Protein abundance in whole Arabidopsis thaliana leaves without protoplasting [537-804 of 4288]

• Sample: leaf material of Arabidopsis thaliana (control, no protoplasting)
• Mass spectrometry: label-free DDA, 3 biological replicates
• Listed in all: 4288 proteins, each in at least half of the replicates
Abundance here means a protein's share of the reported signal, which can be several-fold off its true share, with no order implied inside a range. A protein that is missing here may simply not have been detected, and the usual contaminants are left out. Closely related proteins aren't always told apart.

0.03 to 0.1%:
symbol,protein
APR2,"5'-adenylylsulfate reductase 2, chloroplastic"
APS2,ATP sulfurylase 2
ASP3,"Aspartate aminotransferase 3, chloroplastic"
At1g29880,"Glycine--tRNA ligase, mitochondrial 1"
At1g33811,GDSL esterase/lipase At1g33811
At1g62780,unknown protein
At2g34930,disease resistance family protein / LRR family protein
At3g52300,"ATP synthase subunit d, mitochondrial"
AT3G53990.1,Adenine nucleotide alpha hydrolases-like superfamily protein
At4g21105,cytochrome-c oxidases
At4g28780,GDSL esterase/lipase At4g28780
At4g34450,Coatomer subunit gamma
AVP1,Pyrophosphate-energized vacuolar membrane proton pump 1
BTR1,Protein BTR1
CAP1,Cyclase-associated protein 1
CBR2,NADH-cytochrome b5 reductase-like protein
CCD1,"Carotenoid 9,10(9',10')-cleavage dioxygenase 1"
CCT3,T-complex protein 1 subunit gamma
CCT8,T-complex protein 1 subunit theta
CFBP1,"Fructose-1,6-bisphosphatase 1, chloroplastic"
CLPP4,"ATP-dependent Clp protease proteolytic subunit 4, chloroplastic"
CP31A,"31 kDa ribonucleoprotein, chloroplastic"
CuAOgamma2,Amine oxidase [copper-containing] gamma 2
CYOP,Probable cytosolic oligopeptidase A
CYP19-1,Peptidyl-prolyl cis-trans isomerase CYP19-1
DHAD,"Dihydroxy-acid dehydratase, chloroplastic"
ELF5A-2,Eukaryotic translation initiation factor 5A-2
ENODL2,Early nodulin-like protein 2
FLR1,Leucine-rich repeat protein FLOR 1
FTIP4,FT-interacting protein 4
GAPA2,"Glyceraldehyde-3-phosphate dehydrogenase GAPA2, chloroplastic"
GLDP2,"Glycine dehydrogenase (decarboxylating) 2, mitochondrial"
GSH1,"Glutamate--cysteine ligase, chloroplastic"
IAR4,"Pyruvate dehydrogenase E1 component subunit alpha-2, mitochondrial"
MTHFR2,Methylenetetrahydrofolate reductase (NADH) 2
NANA,"Aspartic proteinase NANA, chloroplast"
P23-1,Co-chaperone protein p23-1
PAL3,Phenylalanine ammonia-lyase 3
PAP10,Purple acid phosphatase 10
PCAP1,Plasma membrane-associated cation-binding protein 1
PHB2,"Prohibitin-2, mitochondrial"
PME35,Probable pectinesterase/pectinesterase inhibitor 35
PPC1,Phosphoenolpyruvate carboxylase 1
PSAT2,"Phosphoserine aminotransferase 2, chloroplastic"
QCR7-1,"Cytochrome b-c1 complex subunit 7-1, mitochondrial"
RPI3,"Probable ribose-5-phosphate isomerase 3, chloroplastic"
RPL13AA,Large ribosomal subunit protein uL13z
rpl14,Large ribosomal subunit protein uL14c
rpl20,Large ribosomal subunit protein bL20c
RPL22C,Large ribosomal subunit protein eL22y
RPL23AA,Large ribosomal subunit protein uL23z
RPL24,Large ribosomal subunit protein uL24c
RPL36B,Large ribosomal subunit protein eL36y
RPL7B,Large ribosomal subunit protein uL30y
RPP1C,Large ribosomal subunit protein P1y
rps11,Small ribosomal subunit protein uS11c
rps2,Small ribosomal subunit protein uS2c
rps4,Small ribosomal subunit protein uS4c
RPS5B,Small ribosomal subunit protein uS7y
rps7-A,Small ribosomal subunit protein uS7cz/uS7cy
RPT2B,26S proteasome regulatory subunit 4 homolog B
SBT4.14,Subtilisin-like protease SBT4.14
SCPL49,Serine carboxypeptidase-like 49
SDH2-1,"Succinate dehydrogenase [ubiquinone] iron-sulfur subunit 1, mitochondrial"
SUS6,Sucrose synthase 6
THF1,"Protein THYLAKOID FORMATION 1, chloroplastic"
TUBB7,Tubulin beta-7 chain
XTH24,Xyloglucan endotransglucosylase/hydrolase protein 24

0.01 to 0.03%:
symbol,protein
ACLB-1,ATP-citrate synthase beta chain protein 1
AGT1,Serine--glyoxylate aminotransferase
AKR2A,Ankyrin repeat domain-containing protein 2A
ALDH2B4,"Aldehyde dehydrogenase family 2 member B4, mitochondrial"
APG,GDSL esterase/lipase APG
APX3,L-ascorbate peroxidase 3
APX5,"L-ascorbate peroxidase 5, peroxisomal"
ASD1,Alpha-L-arabinofuranosidase 1
At1g09640,Probable elongation factor 1-gamma 1
At1g29470,Probable methyltransferase PMT24
AT1G45201.1,triacylglycerol lipase-like 1
At1g53070,Lectin-like protein At1g53070
At1g56190,"Phosphoglycerate kinase 2, chloroplastic"
At1g60710,Probable aldo-keto reductase 4
At1g67280,"Probable lactoylglutathione lyase, chloroplastic"
AT1G75640.1,Leucine-rich receptor-like protein kinase family protein
At2g32240,FUNCTIONS IN: molecular_function unknown
At2g37660,"Uncharacterized protein At2g37660, chloroplastic"
At3g08740,elongation factor P (EF-P) family protein
At3g12390,Nascent polypeptide-associated complex subunit alpha-like protein 1
At3g15980,Coatomer subunit beta'-3
At3g24170,"Glutathione reductase, cytosolic"
AT3G44100.1,MD-2-related lipid recognition domain-containing protein
At3g48460,GDSL esterase/lipase At3g48460
At3g52470,Late embryogenesis abundant (LEA) hydroxyproline-rich glycoprotein family
At3g55430,O-Glycosyl hydrolases family 17 protein
At3g56060,Glucose-methanol-choline (GMC) oxidoreductase family protein
At3g62530,ARM repeat superfamily protein
At4g02530,"Thylakoid lumenal 16.5 kDa protein, chloroplastic"
At4g24350,Phosphorylase superfamily protein
At4g29120,"Probable 3-hydroxyisobutyrate dehydrogenase-like 1, mitochondrial"
At4g38220,Peptidase M20/M25/M40 family protein
At5g01750,Protein LURP-one-related 15
At5g02240,Uncharacterized protein At5g02240
At5g08300,"Succinate--CoA ligase [ADP-forming] subunit alpha-1, mitochondrial"
At5g11770,"NADH dehydrogenase [ubiquinone] iron-sulfur protein 7, mitochondrial"
AT5G14030.3,translocon-associated protein beta (TRAPB) family protein
At5g15910,NAD(P)-binding Rossmann-fold superfamily protein
At5g19510,Elongation factor 1-beta 2
At5g21105,Plant L-ascorbate oxidase
AT5G36700.1,2-phosphoglycolate phosphatase 1
At5g47190,Large ribosomal subunit protein bL19cy
At5g48480,Uncharacterized protein At5g48480
At5g52840,"Probable NADH dehydrogenase [ubiquinone] 1 alpha subcomplex subunit 5, mitochondrial"
At5g53650,unknown protein
At5g63680,Pyruvate kinase family protein
AXS2,UDP-D-apiose/UDP-D-xylose synthase 2
BRR2A,DExH-box ATP-dependent RNA helicase DExH12
BXL4,Beta-D-xylosidase 4
CARA,"Carbamoyl phosphate synthase small chain, chloroplastic"
CAS,"Calcium sensing receptor, chloroplastic"
CCaP1,Cytosolic calcium-binding protein 1
CCOAOMT1,Caffeoyl-CoA O-methyltransferase 1
CCT1,T-complex protein 1 subunit alpha
CCT2,T-complex protein 1 subunit beta
CCT6A,T-complex protein 1 subunit zeta 1
CCT7,T-complex protein 1 subunit eta
CDSP32,"Thioredoxin-like protein CDSP32, chloroplastic"
CHLH,"Magnesium-chelatase subunit ChlH, chloroplastic"
CLO,110 kDa U5 small nuclear ribonucleoprotein component CLO
CLPB3,"Chaperone protein ClpB3, chloroplastic"
COX6B-1,Cytochrome c oxidase subunit 6b-1
CPX1,"Coproporphyrinogen-III oxidase 1, chloroplastic"
CRK9,Putative cysteine-rich receptor-like protein kinase 9
CRRSP55,Cysteine-rich repeat secretory protein 55
CSD2,"Superoxide dismutase [Cu-Zn] 2, chloroplastic"
CSY4,"Citrate synthase 4, mitochondrial"
CURT1A,"Protein CURVATURE THYLAKOID 1A, chloroplastic"
DHAR3,"Glutathione S-transferase DHAR3, chloroplastic"
DHS2,"Phospho-2-dehydro-3-deoxyheptonate aldolase 2, chloroplastic"
DRP1C,Phragmoplastin DRP1C
E1-BETA-2,"Pyruvate dehydrogenase E1 component subunit beta-3, chloroplastic"
EGC2,EG45-like domain containing protein 2
EMB1144,"Chorismate synthase, chloroplastic"
EMB2731,ER membrane protein complex subunit 8/9 homolog
ERD10,Dehydrin ERD10
EXLB1,Expansin-like B1
FAP1,Fatty-acid-binding protein 1
FBA6,"Fructose-bisphosphate aldolase 6, cytosolic"
FER1,"Ferritin-1, chloroplastic"
FER3,"Ferritin-3, chloroplastic"
FFC,"Signal recognition particle subunit SRP54, chloroplastic"
FIB1,rRNA 2'-O-methyltransferase fibrillarin 1
FKBP62,Peptidyl-prolyl cis-trans isomerase FKBP62
FOLD2,Bifunctional protein FolD 2
FUM1,"Fumarate hydratase 1, mitochondrial"
FUM2,Fumarate hydratase 2
GAMMACAL1,"Gamma carbonic anhydrase-like 1, mitochondrial"
GASA14,Gibberellin-regulated protein 14
GDI2,Guanosine nucleotide diphosphate dissociation inhibitor 2
GEP,"Probable glutamyl endopeptidase, chloroplastic"
GGP1,Gamma-glutamyl peptidase 1
GLN1-3,Glutamine synthetase cytosolic isozyme 1-3
GLP10,Germin-like protein subfamily 2 member 4
GLT1,"Glutamate synthase 1 [NADH], chloroplastic"
GLYK,"D-glycerate 3-kinase, chloroplastic"
GPX1,"Phospholipid hydroperoxide glutathione peroxidase 1, chloroplastic"
GPX6,"Probable phospholipid hydroperoxide glutathione peroxidase 6, mitochondrial"
GRF4,14-3-3-like protein GF14 phi
GRF6,14-3-3-like protein G-BOX factor 14 lambda
GSTL3,Glutathione S-transferase L3
GWD1,"Alpha-glucan water dikinase 1, chloroplastic"
H2B,Histone H2B.6
HCF101,"Fe-S cluster assembly factor HCF101, chloroplastic"
HCF244,"Protein HIGH CHLOROPHYLL FLUORESCENCE PHENOTYPE 244, chloroplastic"
HOL1,Thiocyanate methyltransferase 1
HSK,Homoserine kinase
HSP70-10,"Heat shock 70 kDa protein 10, mitochondrial"
IDH6,"Isocitrate dehydrogenase [NAD] catalytic subunit 6, mitochondrial"
IIL1,"3-isopropylmalate dehydratase large subunit, chloroplastic"
LACS4,Long chain acyl-CoA synthetase 4
LHCB4.2,"Chlorophyll a-b binding protein CP29.2, chloroplastic"
LTA2,"Dihydrolipoyllysine-residue acetyltransferase component 4 of pyruvate dehydrogenase complex, chloroplastic"
Mge2,"GrpE protein homolog 2, mitochondrial"
NAD-ME2,"NAD-dependent malic enzyme 2, mitochondrial"
NADP-ME2,NADP-dependent malic enzyme 2
NAP1;2,Nucleosome assembly protein 1;2
NDPK2,"Nucleoside diphosphate kinase II, chloroplastic"
NIFS1,"Cysteine desulfurase, mitochondrial"
NIT1,Nitrilase 1
NSF,Vesicle-fusing ATPase
OSCA3.1,Hyperosmolality-gated Ca2+ permeable channel 3.1
PAA1,Proteasome subunit alpha type-6-A
PAE1,Proteasome subunit alpha type-5-A
PAP26,Bifunctional purple acid phosphatase 26
PATL2,Patellin-2
PCK1,Phosphoenolpyruvate carboxykinase (ATP) 1
PDH-E1 ALPHA,"Pyruvate dehydrogenase E1 component subunit alpha-3, chloroplastic"
PDX13,Pyridoxal 5'-phosphate synthase subunit PDX1.3
petA,Cytochrome f
PFP-ALPHA2,Pyrophosphate--fructose 6-phosphate 1-phosphotransferase subunit alpha 2
PGD2,"6-phosphogluconate dehydrogenase, decarboxylating 2"
PGI1,"Glucose-6-phosphate isomerase 1, chloroplastic"
PGIP1,Polygalacturonase inhibitor 1
PHS2,"Alpha-glucan phosphorylase 2, cytosolic"
PKP2,Plastidial pyruvate kinase 2
PME18,Pectinesterase/pectinesterase inhibitor 18
PPDK,"Pyruvate, phosphate dikinase 1, chloroplastic"
PREP1,"Presequence protease 1, chloroplastic/mitochondrial"
PRS4,Ribose-phosphate pyrophosphokinase 4
PRXIIB,Peroxiredoxin-2B
PRXIIF,"Peroxiredoxin-2F, mitochondrial"
psaB,Photosystem I P700 chlorophyll a apoprotein A2
PSAL,"Photosystem I reaction center subunit XI, chloroplastic"
PSBR,"Photosystem II 10 kDa polypeptide, chloroplastic"
PSL5,"Probable glucan 1,3-alpha-glucosidase"
PUMP1,Mitochondrial uncoupling protein 1
PURA,"Adenylosuccinate synthetase, chloroplastic"
PYRE-F,Uridine 5'-monophosphate synthase
QS,"Quinolinate synthase, chloroplastic"
RABD2C,Ras-related protein RABD2c
RABG3F,Ras-related protein RABG3f
RPL13,Large ribosomal subunit protein uL13c
RPL19A,Large ribosomal subunit protein eL19x
RPL30A,Large ribosomal subunit protein eL30z
RPL32A,Large ribosomal subunit protein eL32z
RPL35AA,Large ribosomal subunit protein eL33w
RPS15AA,Small ribosomal subunit protein uS8z/uS8w
RPS17,Small ribosomal subunit protein uS17c
rps3,Small ribosomal subunit protein uS3c
RPS30A,Small ribosomal subunit protein eS30z/eS30y/eS30x
RPS3A,Small ribosomal subunit protein uS3z
RPS3AA,Small ribosomal subunit protein eS1z
RPS3AB,Small ribosomal subunit protein eS1y
RPS7A,Small ribosomal subunit protein eS7z
RPT3,26S proteasome regulatory subunit 6B homolog
RPT4A,26S proteasome regulatory subunit 10B homolog A
RPT5A,26S proteasome regulatory subunit 6A homolog A
RRF,"Ribosome-recycling factor, chloroplastic"
SAL1,"3'(2'),5'-bisphosphate nucleotidase 1"
SAR1B,Small COPII coat GTPase SAR1B
SBT1.4,Subtilisin-like protease SBT1.4
SBTI1.1,Subtilisin-like protease SBT1.1
SCPL45,Serine carboxypeptidase-like 45
SDH5,"Succinate dehydrogenase subunit 5, mitochondrial"
SHM2,"Serine hydroxymethyltransferase 2, mitochondrial"
STIC2,"Nucleoid-associated protein At2g24020, chloroplastic"
SUC2,Sucrose transport protein SUC2
SUR1,S-alkyl-thiohydroximate lyase SUR1
SYNC2,"Asparagine--tRNA ligase, cytoplasmic 2"
TGG2,Myrosinase 2
THIC,"Phosphomethylpyrimidine synthase, chloroplastic"
TIF3A1,Eukaryotic translation initiation factor 3 subunit A
TIF3E1,Eukaryotic translation initiation factor 3 subunit E
TIF3I1,Eukaryotic translation initiation factor 3 subunit I
TOC75-3,"Protein TOC75-3, chloroplastic"
TPL,Protein TOPLESS
TPP2,Tripeptidyl-peptidase 2
TS1,"Threonine synthase 1, chloroplastic"
TSB1,"Tryptophan synthase beta chain 1, chloroplastic"
UBP12,Ubiquitin C-terminal hydrolase 12
UBP6,Ubiquitin carboxyl-terminal hydrolase 6
UGT74B1,UDP-glycosyltransferase 74B1
UKL1,"Uridine/cytidine kinase UKL1, chloroplastic"
UXS3,UDP-glucuronic acid decarboxylase 3
VHA-C,V-type proton ATPase subunit C
VHA-D,V-type proton ATPase subunit D
VLN2,Villin-2
WIN1,"Acetylornithine aminotransferase, chloroplastic/mitochondrial"
XTH32,Probable xyloglucan endotransglucosylase/hydrolase protein 32